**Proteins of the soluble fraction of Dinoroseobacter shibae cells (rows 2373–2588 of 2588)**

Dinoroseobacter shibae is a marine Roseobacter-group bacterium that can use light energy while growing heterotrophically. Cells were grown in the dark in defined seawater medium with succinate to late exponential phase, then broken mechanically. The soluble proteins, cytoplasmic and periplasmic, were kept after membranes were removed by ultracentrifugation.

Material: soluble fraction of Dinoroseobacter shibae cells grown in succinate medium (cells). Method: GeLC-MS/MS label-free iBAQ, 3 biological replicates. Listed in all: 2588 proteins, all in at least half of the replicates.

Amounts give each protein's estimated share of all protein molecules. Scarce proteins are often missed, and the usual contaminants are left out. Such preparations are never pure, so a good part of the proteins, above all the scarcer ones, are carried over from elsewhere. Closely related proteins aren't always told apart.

| Rank | Gene or accession | Protein | Abundance (ppm) |
| --- | --- | --- | --- |
| 2373 | Dshi_1686 | Transglutaminase-like domain-containing protein | 5.6 |
| 2374 | Dshi_3789 | heavy metal translocating P-type ATPase[Dinoroseobacter shibae DFL-12 DSM 16493] | 5.6 |
| 2375 | Dshi_2259 | Uncharacterized protein | 5.5 |
| 2376 | Dshi_1101 | Uncharacterized protein | 5.5 |
| 2377 | Dshi_2893 | Peptidase S1 domain-containing protein | 5.5 |
| 2378 | Dshi_0410 | Uncharacterized protein | 5.5 |
| 2379 | Dshi_1045 | HpcH/HpaI aldolase[Dinoroseobacter shibae DFL-12 DSM 16493] | 5.5 |
| 2380 | Dshi_1279 | myo-inositol catabolism IolB domain protein[Dinoroseobacter shibae DFL-12 DSM 16493] | 5.4 |
| 2381 | Dshi_2959 | xanthine dehydrogenase molybdenum-binding[Dinoroseobacter shibae DFL-12 DSM 16493] | 5.4 |
| 2382 | Dshi_3005 | Uncharacterized protein | 5.4 |
| 2383 | nadD | Probable nicotinate-nucleotide adenylyltransferase | 5.4 |
| 2384 | Dshi_0858 | ABC transporter related[Dinoroseobacter shibae DFL-12 DSM 16493] | 5.4 |
| 2385 | Dshi_2073 | Jacalin-type lectin domain-containing protein | 5.4 |
| 2386 | Dshi_0588 | uracil-DNA glycosylase superfamily[Dinoroseobacter shibae DFL-12 DSM 16493] | 5.4 |
| 2387 | Dshi_3304 | DUF4198 domain-containing protein | 5.3 |
| 2388 | Dshi_3253 | flagellar basal body P-ring biosynthesis protein[Dinoroseobacter shibae DFL-12 DSM 16493] | 5.3 |
| 2389 | Dshi_4208 | Phospholipase A2 | 5.3 |
| 2390 | Dshi_0975 | transcriptional regulator[Dinoroseobacter shibae DFL-12 DSM 16493] | 5.3 |
| 2391 | Dshi_1925 | putative ATPase[Dinoroseobacter shibae DFL-12 DSM 16493] | 5.3 |
| 2392 | Dshi_4145 | glycosyl transferase family 2[Dinoroseobacter shibae DFL-12 DSM 16493] | 5.2 |
| 2393 | Dshi_3260 | chemotaxis protein MotA[Dinoroseobacter shibae DFL-12 DSM 16493] | 5.2 |
| 2394 | Dshi_2848 | Transmembrane protein | 5.2 |
| 2395 | Dshi_1108 | Tol-Pal system TolQ[Dinoroseobacter shibae DFL-12 DSM 16493] | 5.2 |
| 2396 | Dshi_3879 | Uncharacterized protein | 5.2 |
| 2397 | Dshi_3171 | cobalamin (vitamin B12) biosynthesis CbiX[Dinoroseobacter shibae DFL-12 DSM 16493] | 5.2 |
| 2398 | Dshi_0480 | Uncharacterized protein | 5.1 |
| 2399 | Dshi_1765 | putative multidrug export ATP-binding/permease[Dinoroseobacter shibae DFL-12 DSM 16493] | 5.1 |
| 2400 | Dshi_0694 | transcriptional regulator[Dinoroseobacter shibae DFL-12 DSM 16493] | 5.1 |
| 2401 | Dshi_1764 | putative hydrolase[Dinoroseobacter shibae DFL-12 DSM 16493] | 5 |
| 2402 | Dshi_1611 | tyrosine recombinase[Dinoroseobacter shibae DFL-12 DSM 16493] | 5 |
| 2403 | Dshi_3351 | putative membrane protein of unknown function[Dinoroseobacter shibae DFL-12 DSM 16493] | 5 |
| 2404 | Dshi_1921 | histidine kinase[Dinoroseobacter shibae DFL-12 DSM 16493] | 5 |
| 2405 | Dshi_2479 | transcriptional regulator[Dinoroseobacter shibae DFL-12 DSM 16493] | 4.9 |
| 2406 | Dshi_3213 | integrase family protein[Dinoroseobacter shibae DFL-12 DSM 16493] | 4.9 |
| 2407 | Dshi_1565 | acylase precursor[Dinoroseobacter shibae DFL-12 DSM 16493] | 4.8 |
| 2408 | Dshi_4076 | capsule polysaccharide export protein[Dinoroseobacter shibae DFL-12 DSM 16493] | 4.8 |
| 2409 | Dshi_3773 | two component integral membrane sensor signal[Dinoroseobacter shibae DFL-12 DSM 16493] | 4.8 |
| 2410 | Dshi_3847 | ParB domain protein nuclease[Dinoroseobacter shibae DFL-12 DSM 16493] | 4.8 |
| 2411 | Dshi_0772 | Putative DNA-binding domain-containing protein | 4.8 |
| 2412 | Dshi_1389 | putative deoxyribodipyrimidine photo-lyase[Dinoroseobacter shibae DFL-12 DSM 16493] | 4.8 |
| 2413 | Dshi_3650 | Secreted protein | 4.7 |
| 2414 | Dshi_0592 | division-specific transpeptidase[Dinoroseobacter shibae DFL-12 DSM 16493] | 4.7 |
| 2415 | Dshi_3309 | monofunctional biosynthetic peptidoglycan[Dinoroseobacter shibae DFL-12 DSM 16493] | 4.7 |
| 2416 | Dshi_2100 | putative integrase[Dinoroseobacter shibae DFL-12 DSM 16493] | 4.7 |
| 2417 | Dshi_0134 | Putative pterin-4-alpha-carbinolamine dehydratase | 4.7 |
| 2418 | Dshi_1675 | Methylenetetrahydrofolate reductase (NAD(P)H) | 4.6 |
| 2419 | Dshi_2904 | Double-transmembrane region domain protein | 4.6 |
| 2420 | Dshi_3307 | putative 4Fe-4S binding domain protein[Dinoroseobacter shibae DFL-12 DSM 16493] | 4.6 |
| 2421 | Dshi_3120 | formyl-coenzyme A transferase[Dinoroseobacter shibae DFL-12 DSM 16493] | 4.5 |
| 2422 | Dshi_3599 | putative lipoprotein[Dinoroseobacter shibae DFL-12 DSM 16493] | 4.5 |
| 2423 | Dshi_3951 | apolipoprotein N-acyltransferase[Dinoroseobacter shibae DFL-12 DSM 16493] | 4.5 |
| 2424 | Dshi_3407 | thiol:disulfide interchange protein DsbD[Dinoroseobacter shibae DFL-12 DSM 16493] | 4.4 |
| 2425 | Dshi_0371 | short-chain dehydrogenase/reductase SDR[Dinoroseobacter shibae DFL-12 DSM 16493] | 4.4 |
| 2426 | Dshi_2281 | periplasmic binding protein[Dinoroseobacter shibae DFL-12 DSM 16493] | 4.3 |
| 2427 | Dshi_2491 | succinyl-CoA synthetase[Dinoroseobacter shibae DFL-12 DSM 16493] | 4.3 |
| 2428 | Dshi_3512 | hydroxyneurosporene dehydrogenase[Dinoroseobacter shibae DFL-12 DSM 16493] | 4.3 |
| 2429 | Dshi_3007 | alpha-mannosidase[Dinoroseobacter shibae DFL-12 DSM 16493] | 4.2 |
| 2430 | Dshi_0079 | lipid A biosynthesis acyltransferase[Dinoroseobacter shibae DFL-12 DSM 16493] | 4.2 |
| 2431 | Dshi_3116 | von Willebrand factor type A domain protein[Dinoroseobacter shibae DFL-12 DSM 16493] | 4.2 |
| 2432 | Dshi_2810 | Regulatory protein SoxS | 4.2 |
| 2433 | Dshi_0029 | protein of unknown function DUF1159[Dinoroseobacter shibae DFL-12 DSM 16493] | 4.2 |
| 2434 | Dshi_3258 | flagellar biosynthesis protein FlhA[Dinoroseobacter shibae DFL-12 DSM 16493] | 4.2 |
| 2435 | Dshi_4143 | glycosyl transferase family 2[Dinoroseobacter shibae DFL-12 DSM 16493] | 4.2 |
| 2436 | Dshi_2091 | putative glycosyltransferase[Dinoroseobacter shibae DFL-12 DSM 16493] | 4.1 |
| 2437 | Dshi_1260 | transcriptional regulator[Dinoroseobacter shibae DFL-12 DSM 16493] | 4.1 |
| 2438 | Dshi_3990 | Uncharacterized protein | 4.1 |
| 2439 | Dshi_3503 | magnesium-chelatase 60 kDa subunit[Dinoroseobacter shibae DFL-12 DSM 16493] | 4 |
| 2440 | Dshi_1625 | Yip1 domain-containing protein | 4 |
| 2441 | Dshi_0540 | NnrU family protein[Dinoroseobacter shibae DFL-12 DSM 16493] | 4 |
| 2442 | Dshi_0280 | Lipoprotein | 4 |
| 2443 | Dshi_2908 | ribosomal large subunit pseudouridine synthase[Dinoroseobacter shibae DFL-12 DSM 16493] | 4 |
| 2444 | Dshi_1278 | phytanoyl-CoA dioxygenase[Dinoroseobacter shibae DFL-12 DSM 16493] | 4 |
| 2445 | Dshi_1262 | acriflavin resistance protein[Dinoroseobacter shibae DFL-12 DSM 16493] | 3.9 |
| 2446 | Dshi_1055 | ABC transporter related[Dinoroseobacter shibae DFL-12 DSM 16493] | 3.9 |
| 2447 | Dshi_2604 | DUF805 domain-containing protein | 3.8 |
| 2448 | Dshi_1190 | permease YjgP/YjgQ family protein[Dinoroseobacter shibae DFL-12 DSM 16493] | 3.8 |
| 2449 | Dshi_2589 | DNA ligase[Dinoroseobacter shibae DFL-12 DSM 16493] | 3.7 |
| 2450 | Dshi_2279 | two component transcriptional regulator[Dinoroseobacter shibae DFL-12 DSM 16493] | 3.7 |
| 2451 | Dshi_1225 | deoxyribodipyrimidine photo-lyase[Dinoroseobacter shibae DFL-12 DSM 16493] | 3.6 |
| 2452 | Dshi_3167 | ferredoxin-type protein napF[Dinoroseobacter shibae DFL-12 DSM 16493] | 3.6 |
| 2453 | Dshi_4133 | oligosaccharide biosynthesis protein Alg14 like[Dinoroseobacter shibae DFL-12 DSM 16493] | 3.6 |
| 2454 | Dshi_2288 | putative TRAP transporter solute receptor[Dinoroseobacter shibae DFL-12 DSM 16493] | 3.6 |
| 2455 | Dshi_3058 | TIGR02302 family protein | 3.6 |
| 2456 | Dshi_3714 | 3-octaprenyl-4-hydroxybenzoate carboxy-lyase[Dinoroseobacter shibae DFL-12 DSM 16493] | 3.5 |
| 2457 | Dshi_3804 | transcriptional regulator[Dinoroseobacter shibae DFL-12 DSM 16493] | 3.5 |
| 2458 | Dshi_0165 | cobalamin biosynthesis protein CobD[Dinoroseobacter shibae DFL-12 DSM 16493] | 3.5 |
| 2459 | dtd | D-aminoacyl-tRNA deacylase | 3.5 |
| 2460 | Dshi_1273 | transcriptional regulator[Dinoroseobacter shibae DFL-12 DSM 16493] | 3.4 |
| 2461 | Dshi_0917 | acriflavin resistance protein[Dinoroseobacter shibae DFL-12 DSM 16493] | 3.4 |
| 2462 | Dshi_3128 | sugar ABC transporter[Dinoroseobacter shibae DFL-12 DSM 16493] | 3.4 |
| 2463 | Dshi_1253 | transcriptional regulator[Dinoroseobacter shibae DFL-12 DSM 16493] | 3.3 |
| 2464 | Dshi_1286 | Membrane-anchored protein | 3.3 |
| 2465 | Dshi_1495 | undecaprenyl diphosphate synthase[Dinoroseobacter shibae DFL-12 DSM 16493] | 3.3 |
| 2466 | Dshi_2075 | DUF302 domain-containing protein | 3.3 |
| 2467 | Dshi_3796 | ABC transporter[Dinoroseobacter shibae DFL-12 DSM 16493] | 3.3 |
| 2468 | Dshi_0657 | ABC peptide transporter[Dinoroseobacter shibae DFL-12 DSM 16493] | 3.2 |
| 2469 | Dshi_3657 | Uncharacterized protein | 3.2 |
| 2470 | Dshi_0678 | glycosyl transferase family 14[Dinoroseobacter shibae DFL-12 DSM 16493] | 3.2 |
| 2471 | Dshi_0482 | DUF2380 domain-containing protein | 3.2 |
| 2472 | Dshi_2433 | ribose import ATP-binding protein[Dinoroseobacter shibae DFL-12 DSM 16493] | 3.2 |
| 2473 | Dshi_2071 | Twin-arginine translocation pathway signal | 3.2 |
| 2474 | Dshi_2149 | putative cupin[Dinoroseobacter shibae DFL-12 DSM 16493] | 3.2 |
| 2475 | Dshi_3366 | putative aminoglycoside phosphotransferase[Dinoroseobacter shibae DFL-12 DSM 16493] | 3.1 |
| 2476 | Dshi_4125 | Uncharacterized protein | 3.1 |
| 2477 | Dshi_0873 | PEP-CTERM protein-sorting domain-containing protein | 3.1 |
| 2478 | Dshi_4147 | glycosyl transferase family 2[Dinoroseobacter shibae DFL-12 DSM 16493] | 3.1 |
| 2479 | Dshi_2355 | VWA containing CoxE family protein | 3.1 |
| 2480 | Dshi_2892 | putative small heat shock (HSP20) protein[Dinoroseobacter shibae DFL-12 DSM 16493] | 3 |
| 2481 | Dshi_2539 | transcriptional regulator[Dinoroseobacter shibae DFL-12 DSM 16493] | 3 |
| 2482 | Dshi_2923 | Signal transduction histidine kinase 5TM receptor LytS transmembrane region domain-containing protein | 3 |
| 2483 | Dshi_5006 | hypothetical protein[Dinoroseobacter shibae DFL-12 DSM 16493] | 2.9 |
| 2484 | Dshi_2579 | DUF2147 domain-containing protein | 2.9 |
| 2485 | Dshi_2352 | DUF1800 domain-containing protein | 2.9 |
| 2486 | Dshi_2903 | Glutamine amidotransferase domain-containing protein | 2.9 |
| 2487 | Dshi_2669 | Sel1 domain protein repeat-containing protein | 2.9 |
| 2488 | Dshi_1588 | DUF218 domain-containing protein | 2.9 |
| 2489 | Dshi_4191 | TRAP transporter - DctP subunit (precursor)[Dinoroseobacter shibae DFL-12 DSM 16493] | 2.9 |
| 2490 | Dshi_2202 | Peptidase S1 domain-containing protein | 2.9 |
| 2491 | Dshi_0626 | basic organic compound ABC-transporter[Dinoroseobacter shibae DFL-12 DSM 16493] | 2.8 |
| 2492 | Dshi_2628 | CysZ-like protein | 2.8 |
| 2493 | Dshi_0368 | protein of unknown function DUF1365[Dinoroseobacter shibae DFL-12 DSM 16493] | 2.8 |
| 2494 | Dshi_0319 | glutamate/glutamine/aspartate/asparagine ABC[Dinoroseobacter shibae DFL-12 DSM 16493] | 2.8 |
| 2495 | Dshi_0634 | Glycosyl transferase | 2.8 |
| 2496 | Dshi_4106 | HTH DNA binding domain-containing protein | 2.7 |
| 2497 | Dshi_1167 | peptidase M48 Ste24p[Dinoroseobacter shibae DFL-12 DSM 16493] | 2.7 |
| 2498 | Dshi_4185 | transcriptional regulator, GntR family[Dinoroseobacter shibae DFL-12 DSM 16493] | 2.7 |
| 2499 | Dshi_3281 | putative endonuclease/exonuclease/phosphatase[Dinoroseobacter shibae DFL-12 DSM 16493] | 2.7 |
| 2500 | Dshi_0630 | glycerol-3-phosphate dehydrogenase[Dinoroseobacter shibae DFL-12 DSM 16493] | 2.6 |
| 2501 | Dshi_2318 | deoxyribodipyrimidine photo-lyase[Dinoroseobacter shibae DFL-12 DSM 16493] | 2.6 |
| 2502 | Dshi_1133 | lytic transglycosylase catalytic[Dinoroseobacter shibae DFL-12 DSM 16493] | 2.6 |
| 2503 | Dshi_2215 | DUF481 domain-containing protein | 2.6 |
| 2504 | Dshi_3424 | Porin | 2.5 |
| 2505 | Dshi_0866 | alpha/beta hydrolase fold protein[Dinoroseobacter shibae DFL-12 DSM 16493] | 2.5 |
| 2506 | Dshi_1432 | L-carnitine dehydratase/bile acid-inducible[Dinoroseobacter shibae DFL-12 DSM 16493] | 2.5 |
| 2507 | Dshi_1040 | aldehyde oxidase and xanthine dehydrogenase[Dinoroseobacter shibae DFL-12 DSM 16493] | 2.5 |
| 2508 | Dshi_2052 | Hemin uptake protein hemP | 2.5 |
| 2509 | Dshi_1005 | putative ribonuclease BN[Dinoroseobacter shibae DFL-12 DSM 16493] | 2.5 |
| 2510 | Dshi_2472 | peptidoglycan synthetase ftsI precursor[Dinoroseobacter shibae DFL-12 DSM 16493] | 2.4 |
| 2511 | Dshi_0991 | Uncharacterized protein | 2.4 |
| 2512 | Dshi_1584 | DUF6456 domain-containing protein | 2.4 |
| 2513 | Dshi_1080 | integral membrane sensor signal transduction[Dinoroseobacter shibae DFL-12 DSM 16493] | 2.4 |
| 2514 | Dshi_0955 | hydantoin racemase[Dinoroseobacter shibae DFL-12 DSM 16493] | 2.4 |
| 2515 | Dshi_3764 | cyclic nucleotide-binding protein[Dinoroseobacter shibae DFL-12 DSM 16493] | 2.4 |
| 2516 | Dshi_2487 | putative 47 kDa protein[Dinoroseobacter shibae DFL-12 DSM 16493] | 2.4 |
| 2517 | Dshi_0644 | excinuclease ABC[Dinoroseobacter shibae DFL-12 DSM 16493] | 2.4 |
| 2518 | Dshi_2825 | 3-hydroxyacyl-CoA dehydrogenase NAD binding domain-containing protein | 2.3 |
| 2519 | Dshi_3032 | heparinase II/III family protein[Dinoroseobacter shibae DFL-12 DSM 16493] | 2.3 |
| 2520 | Dshi_0082 | Endonuclease/exonuclease/phosphatase domain-containing protein | 2.3 |
| 2521 | Dshi_1176 | peptidase M23B[Dinoroseobacter shibae DFL-12 DSM 16493] | 2.2 |
| 2522 | Dshi_0391 | DUF4238 domain-containing protein | 2.2 |
| 2523 | Dshi_1189 | permease YjgP/YjgQ family protein[Dinoroseobacter shibae DFL-12 DSM 16493] | 2.2 |
| 2524 | Dshi_1939 | putative ABC transporter permease protein[Dinoroseobacter shibae DFL-12 DSM 16493] | 2.1 |
| 2525 | Dshi_3080 | efflux transporter[Dinoroseobacter shibae DFL-12 DSM 16493] | 2.1 |
| 2526 | Dshi_3342 | class I peptide chain release factor[Dinoroseobacter shibae DFL-12 DSM 16493] | 2.1 |
| 2527 | Dshi_2342 | TRAP transporter small permease protein | 2.1 |
| 2528 | Dshi_1687 | putative HNH endonuclease[Dinoroseobacter shibae DFL-12 DSM 16493] | 2.1 |
| 2529 | Dshi_2881 | Uncharacterized protein | 2 |
| 2530 | Dshi_0647 | FG-GAP repeat protein | 2 |
| 2531 | Dshi_4221 | NAD dependent oxidoreductase[Dinoroseobacter shibae DFL-12 DSM 16493] | 2 |
| 2532 | Dshi_1504 | lipid-A-disaccharide synthase[Dinoroseobacter shibae DFL-12 DSM 16493] | 2 |
| 2533 | Dshi_2353 | Twin-arginine translocation pathway signal | 2 |
| 2534 | Dshi_1240 | SMP-30/Gluconolaconase/LRE domain protein[Dinoroseobacter shibae DFL-12 DSM 16493] | 2 |
| 2535 | Dshi_2285 | Lipoprotein | 2 |
| 2536 | Dshi_3833 | phospholipase D/Transphosphatidylase[Dinoroseobacter shibae DFL-12 DSM 16493] | 2 |
| 2537 | Dshi_2280 | signal transduction histidine kinase[Dinoroseobacter shibae DFL-12 DSM 16493] | 1.9 |
| 2538 | Dshi_3581 | Nodulation protein NodH | 1.9 |
| 2539 | Dshi_2097 | hypothetica protein[Dinoroseobacter shibae DFL-12 DSM 16493] | 1.9 |
| 2540 | Dshi_4176 | oxidoreductase FAD/NAD(P)-binding domain[Dinoroseobacter shibae DFL-12 DSM 16493] | 1.9 |
| 2541 | Dshi_1573 | histidine kinase[Dinoroseobacter shibae DFL-12 DSM 16493] | 1.9 |
| 2542 | Dshi_0381 | high-affinity branched-chain amino acid[Dinoroseobacter shibae DFL-12 DSM 16493] | 1.8 |
| 2543 | Dshi_3261 | Magnesium transporter MgtE intracellular domain-containing protein | 1.8 |
| 2544 | Dshi_3432 | sensor histidine kinase RegB[Dinoroseobacter shibae DFL-12 DSM 16493] | 1.7 |
| 2545 | Dshi_0385 | DNA-directed DNA polymerase IV[Dinoroseobacter shibae DFL-12 DSM 16493] | 1.7 |
| 2546 | ftsQ | Cell division protein FtsQ | 1.7 |
| 2547 | Dshi_3421 | subtilisin DY[Dinoroseobacter shibae DFL-12 DSM 16493] | 1.7 |
| 2548 | Dshi_1973 | AAA+ ATPase domain-containing protein | 1.7 |
| 2549 | Dshi_3172 | nitrite reductase protein N[Dinoroseobacter shibae DFL-12 DSM 16493] | 1.6 |
| 2550 | Dshi_3578 | glycosyl transferase[Dinoroseobacter shibae DFL-12 DSM 16493] | 1.6 |
| 2551 | Dshi_2944 | Extensin-like C-terminal domain-containing protein | 1.6 |
| 2552 | Dshi_3509 | phytoene synthase[Dinoroseobacter shibae DFL-12 DSM 16493] | 1.6 |
| 2553 | Dshi_0802 | tripartite ATP-independent periplasmic[Dinoroseobacter shibae DFL-12 DSM 16493] | 1.5 |
| 2554 | Dshi_2426 | Peptidase S8/S53 domain-containing protein | 1.4 |
| 2555 | Dshi_1119 | DEAD/H associated domain protein[Dinoroseobacter shibae DFL-12 DSM 16493] | 1.4 |
| 2556 | Dshi_2375 | VWFA domain-containing protein | 1.3 |
| 2557 | Dshi_1773 | putative metalloprotease[Dinoroseobacter shibae DFL-12 DSM 16493] | 1.3 |
| 2558 | Dshi_1535 | phosphate transport system permease protein[Dinoroseobacter shibae DFL-12 DSM 16493] | 1.3 |
| 2559 | Dshi_2636 | putative bacteriochlorophyll synthase 23 kDa[Dinoroseobacter shibae DFL-12 DSM 16493] | 1.3 |
| 2560 | Dshi_0877 | 4-phytase[Dinoroseobacter shibae DFL-12 DSM 16493] | 1.3 |
| 2561 | Dshi_2696 | inner-membrane translocator[Dinoroseobacter shibae DFL-12 DSM 16493] | 1.2 |
| 2562 | Dshi_2816 | DUF4153 domain-containing protein | 1.2 |
| 2563 | Dshi_3212 | oxidoreductase molybdopterin binding[Dinoroseobacter shibae DFL-12 DSM 16493] | 1.2 |
| 2564 | Dshi_0656 | ABC peptide transporter[Dinoroseobacter shibae DFL-12 DSM 16493] | 1.1 |
| 2565 | Dshi_3579 | Glycosyl transferase family 2 | 1.1 |
| 2566 | Dshi_3324 | D-lactate dehydrogenase[Dinoroseobacter shibae DFL-12 DSM 16493] | 1.1 |
| 2567 | Dshi_0508 | cytochrome c class I[Dinoroseobacter shibae DFL-12 DSM 16493] | 1.1 |
| 2568 | Dshi_2344 | integral membrane sensor signal transduction[Dinoroseobacter shibae DFL-12 DSM 16493] | 1.1 |
| 2569 | Dshi_1421 | ribose ABC transporter[Dinoroseobacter shibae DFL-12 DSM 16493] | 1 |
| 2570 | Dshi_2174 | putative phage major capsid protein[Dinoroseobacter shibae DFL-12 DSM 16493] | 1 |
| 2571 | Dshi_2998 | putative mechanosensitive ion channel[Dinoroseobacter shibae DFL-12 DSM 16493] | 0.96 |
| 2572 | Dshi_2277 | molybdopterin biosynthesis protein[Dinoroseobacter shibae DFL-12 DSM 16493] | 0.95 |
| 2573 | Dshi_1523 | soluble aldose sugar dehydrogenase[Dinoroseobacter shibae DFL-12 DSM 16493] | 0.94 |
| 2574 | Dshi_3968 | cation efflux protein[Dinoroseobacter shibae DFL-12 DSM 16493] | 0.92 |
| 2575 | Dshi_2834 | putative virulence factor[Dinoroseobacter shibae DFL-12 DSM 16493] | 0.91 |
| 2576 | Dshi_5004 | D-lactate dehydrogenase[Dinoroseobacter shibae DFL-12 DSM 16493] | 0.91 |
| 2577 | Dshi_2462 | Gp5/Type VI secretion system Vgr protein OB-fold domain-containing protein | 0.77 |
| 2578 | Dshi_0471 | beta-lactamase domain protein[Dinoroseobacter shibae DFL-12 DSM 16493] | 0.76 |
| 2579 | Dshi_1667 | nitrite reductase | 0.76 |
| 2580 | Dshi_1669 | nitrate reductase[Dinoroseobacter shibae DFL-12 DSM 16493] | 0.74 |
| 2581 | Dshi_2294 | PQQ dehydrogenase family protein[Dinoroseobacter shibae DFL-12 DSM 16493] | 0.72 |
| 2582 | Dshi_3081 | efflux transporter[Dinoroseobacter shibae DFL-12 DSM 16493] | 0.64 |
| 2583 | Dshi_0020 | putative transcriptional regulator[Dinoroseobacter shibae DFL-12 DSM 16493] | 0.55 |
| 2584 | Dshi_2255 | putative capsule polysaccharide export protein[Dinoroseobacter shibae DFL-12 DSM 16493] | 0.55 |
| 2585 | Dshi_3346 | multi-sensor hybrid histidine kinase[Dinoroseobacter shibae DFL-12 DSM 16493] | 0.52 |
| 2586 | Dshi_3988 | TraG family protein/type IV secretion system[Dinoroseobacter shibae DFL-12 DSM 16493] | 0.51 |
| 2587 | Dshi_2550 | Uncharacterized protein | 0.27 |
| 2588 | Dshi_2679 | putative ABC transporter permease[Dinoroseobacter shibae DFL-12 DSM 16493] | 0.25 |